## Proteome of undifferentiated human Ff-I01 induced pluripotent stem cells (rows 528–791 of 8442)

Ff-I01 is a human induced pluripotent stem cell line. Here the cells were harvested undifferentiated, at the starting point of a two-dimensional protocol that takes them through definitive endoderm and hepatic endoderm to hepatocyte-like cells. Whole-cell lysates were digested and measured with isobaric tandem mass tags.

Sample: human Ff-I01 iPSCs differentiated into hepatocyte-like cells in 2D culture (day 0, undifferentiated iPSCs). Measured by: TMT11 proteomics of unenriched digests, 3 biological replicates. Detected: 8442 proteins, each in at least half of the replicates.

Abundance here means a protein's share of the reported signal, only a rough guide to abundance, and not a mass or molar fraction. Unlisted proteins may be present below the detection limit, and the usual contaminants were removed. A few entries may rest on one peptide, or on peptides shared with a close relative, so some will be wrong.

| gene | abundance (%) |
| --- | --- |
| RPS14 | 0.04 |
| PDIA6 | 0.04 |
| OGDH | 0.04 |
| STAT1 | 0.04 |
| SEPTIN2 | 0.04 |
| RPL27A | 0.04 |
| CIP29 | 0.04 |
| HMGB3 | 0.04 |
| ARCN1 | 0.04 |
| TCERG1 | 0.04 |
| LONP1 | 0.04 |
| XRN2 | 0.04 |
| IDH2 | 0.039 |
| PSMD4 | 0.039 |
| GOT1 | 0.039 |
| EIF4B | 0.039 |
| POLR2B | 0.039 |
| LUC7L2 | 0.039 |
| PAK2 | 0.039 |
| DNMT3B | 0.039 |
| IDE | 0.039 |
| SLC25A5 | 0.039 |
| OGA | 0.039 |
| RSL1D1 | 0.039 |
| ELAVL1 | 0.039 |
| UBE2K | 0.039 |
| GLDC | 0.039 |
| MAP2K1 | 0.039 |
| TMSB10 | 0.038 |
| RAD23B | 0.038 |
| PDAP1 | 0.038 |
| HK2 | 0.038 |
| TPM1 | 0.038 |
| GLOD4 | 0.038 |
| ATP6V1A | 0.038 |
| HADH | 0.038 |
| PTBP1 | 0.038 |
| SLIRP | 0.038 |
| PPP2CA | 0.038 |
| SRP72 | 0.038 |
| SRSF9 | 0.038 |
| RBM14 | 0.038 |
| ACAT2 | 0.038 |
| CKB | 0.038 |
| ATXN2L | 0.038 |
| ARID1A | 0.038 |
| SRI | 0.037 |
| NUP98 | 0.037 |
| MYBBP1A | 0.037 |
| NOP58 | 0.037 |
| WDHD1 | 0.037 |
| ATP5PO | 0.037 |
| TP53BP1 | 0.037 |
| RBMX | 0.037 |
| RPL12 | 0.037 |
| PALS2 | 0.037 |
| ADSS2 | 0.037 |
| CARM1 | 0.037 |
| RPA3 | 0.037 |
| PPIL1 | 0.037 |
| ISYNA1 | 0.037 |
| YWHAB | 0.036 |
| HMGB2 | 0.036 |
| PNN | 0.036 |
| RPL31 | 0.036 |
| KTN1 | 0.036 |
| PSMD6 | 0.036 |
| DLD | 0.036 |
| RPL18 | 0.036 |
| GNL3 | 0.036 |
| PRMT5 | 0.036 |
| ILF2 | 0.036 |
| CTSC | 0.036 |
| XPO7 | 0.036 |
| H2AZ2 | 0.036 |
| C1QBP | 0.036 |
| CTTN | 0.036 |
| AFDN | 0.036 |
| DYNC1LI1 | 0.036 |
| COPS4 | 0.036 |
| SERBP1 | 0.036 |
| PAFAH1B1 | 0.036 |
| EEF1D | 0.036 |
| AP3B1 | 0.035 |
| SNX3 | 0.035 |
| ATP2A2 | 0.035 |
| CHERP | 0.035 |
| FH | 0.035 |
| PRDX3 | 0.035 |
| SART3 | 0.035 |
| RPS23 | 0.035 |
| DDX27 | 0.035 |
| RCN1 | 0.035 |
| SMU1 | 0.035 |
| SUB1 | 0.035 |
| HINT1 | 0.035 |
| ASMTL | 0.035 |
| NSF | 0.035 |
| ACIN1 | 0.035 |
| GSN | 0.035 |
| COPG2 | 0.034 |
| DNAJC7 | 0.034 |
| NCAPD2 | 0.034 |
| TPM2 | 0.034 |
| RNPEP | 0.034 |
| U2SURP | 0.034 |
| SEPTIN9 | 0.034 |
| RBM25 | 0.034 |
| DCTN1 | 0.034 |
| RPS7 | 0.034 |
| EPB41L2 | 0.034 |
| MIF | 0.034 |
| IPO7 | 0.034 |
| LARP1 | 0.034 |
| ACAA2 | 0.034 |
| DNM1L | 0.034 |
| NSUN2 | 0.033 |
| RNMT | 0.033 |
| UBTF | 0.033 |
| TFRC | 0.033 |
| APRT | 0.033 |
| PRPF19 | 0.033 |
| PCK2 | 0.033 |
| CDC5L | 0.033 |
| PDCD11 | 0.033 |
| RPS21 | 0.032 |
| ACTL6A | 0.032 |
| SUGT1 | 0.032 |
| POLD1 | 0.032 |
| NOLC1 | 0.032 |
| IARS2 | 0.032 |
| DNMT3A | 0.032 |
| CS | 0.032 |
| KHDRBS1 | 0.032 |
| DYNC1I2 | 0.032 |
| RPL19 | 0.032 |
| SNRPA1 | 0.032 |
| DIAPH1 | 0.032 |
| KDM3B | 0.032 |
| G3BP2 | 0.032 |
| HEATR1 | 0.032 |
| ADSL | 0.032 |
| FAU | 0.032 |
| S100A11 | 0.032 |
| PSMB2 | 0.032 |
| PSMD14 | 0.032 |
| PRRC2C | 0.032 |
| APEH | 0.032 |
| CAPZA1 | 0.032 |
| NRD1 | 0.032 |
| PSMB1 | 0.032 |
| PRPF40A | 0.032 |
| RDX | 0.032 |
| LRRC47 | 0.032 |
| PBDC1 | 0.032 |
| HPRT1 | 0.032 |
| EIF3K | 0.032 |
| AHSA1 | 0.031 |
| SEPTIN7 | 0.031 |
| SUPT6H | 0.031 |
| CORO1C | 0.031 |
| TXNRD1 | 0.031 |
| SRP9 | 0.031 |
| UBAP2L | 0.031 |
| SRP68 | 0.031 |
| UBE2O | 0.031 |
| SLC25A13 | 0.031 |
| ALDOC | 0.031 |
| CPSF6 | 0.031 |
| CBR1 | 0.031 |
| RTF1 | 0.031 |
| DNAJA2 | 0.031 |
| LRBA | 0.031 |
| DEK | 0.031 |
| CALU | 0.031 |
| MTHFD1L | 0.031 |
| SRSF3 | 0.031 |
| TBCD | 0.031 |
| RPS26 | 0.031 |
| TNKS1BP1 | 0.031 |
| PPID | 0.031 |
| CTSD | 0.03 |
| NAA50 | 0.03 |
| ATP5PD | 0.03 |
| EIF2A | 0.03 |
| DSTN | 0.03 |
| RAB7A | 0.03 |
| TMPO | 0.03 |
| NUP214 | 0.03 |
| PNPT1 | 0.03 |
| EIF5B | 0.03 |
| SNX6 | 0.03 |
| PSMB4 | 0.03 |
| NDUFS1 | 0.03 |
| MYL12A | 0.03 |
| ACO1 | 0.03 |
| PREP | 0.03 |
| BUB3 | 0.03 |
| RECQL | 0.03 |
| NAT10 | 0.03 |
| ZMYM2 | 0.03 |
| FDFT1 | 0.03 |
| DDX23 | 0.03 |
| NUDT21 | 0.03 |
| PFKP | 0.03 |
| CCAR1 | 0.03 |
| BTF3 | 0.03 |
| KLC1 | 0.03 |
| SLC25A3 | 0.03 |
| NUP107 | 0.03 |
| SLC3A2 | 0.03 |
| SON | 0.03 |
| RIF1 | 0.029 |
| FKBP10 | 0.029 |
| CKAP4 | 0.029 |
| PSME2 | 0.029 |
| GGCT | 0.029 |
| CPSF2 | 0.029 |
| RPL22 | 0.029 |
| NUDT5 | 0.029 |
| LIG3 | 0.029 |
| AIMP1 | 0.029 |
| UQCRC2 | 0.029 |
| TCOF1 | 0.029 |
| CKMT1A | 0.029 |
| SNRNP40 | 0.029 |
| LRRC40 | 0.029 |
| RAB11B | 0.029 |
| SNX2 | 0.029 |
| COTL1 | 0.029 |
| UTRN | 0.029 |
| HSD17B10 | 0.029 |
| RPS28 | 0.029 |
| TXNDC5 | 0.029 |
| STRBP | 0.029 |
| SNRPA | 0.029 |
| EIF6 | 0.029 |
| SYNE2 | 0.028 |
| EIF5 | 0.028 |
| PFDN5 | 0.028 |
| RPN1 | 0.028 |
| RANBP1 | 0.028 |
| PLIN3 | 0.028 |
| IPO4 | 0.028 |
| RPL35A | 0.028 |
| CDK1 | 0.028 |
| IQGAP2 | 0.028 |
| NCBP1 | 0.028 |
| DNAJB1 | 0.028 |
| PDHA1 | 0.028 |
| GOT2 | 0.028 |
| ACADVL | 0.028 |
| MYL6B | 0.028 |
| RAB1A | 0.028 |
| MYO1B | 0.028 |
| ESD | 0.028 |
| AGPS | 0.028 |
| SRRM2 | 0.028 |
| COX5A | 0.028 |
| SRSF5 | 0.028 |
| TOP1 | 0.028 |
| FEN1 | 0.028 |
| CTNND1 | 0.028 |
| PSMD5 | 0.028 |